PP_4334 (ParA family protein), Pseudomonas putida [Q88EW8]

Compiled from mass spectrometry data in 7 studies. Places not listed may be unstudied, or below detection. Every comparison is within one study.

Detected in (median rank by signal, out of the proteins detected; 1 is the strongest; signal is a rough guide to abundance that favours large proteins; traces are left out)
cultured cells | no. 1300 of 1900 (7 studies, 980 to 1900)

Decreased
engineered Pseudomonas putida KT2440 strain 2162 cells; fleQ deletion vs parent strain: quantified only in parent 2162 (n=4)
Pseudomonas putida KT2440 strain HGL0500 cultured in M9 glucose medium; isoprenol vs no isoprenol: 2.4x (n=3)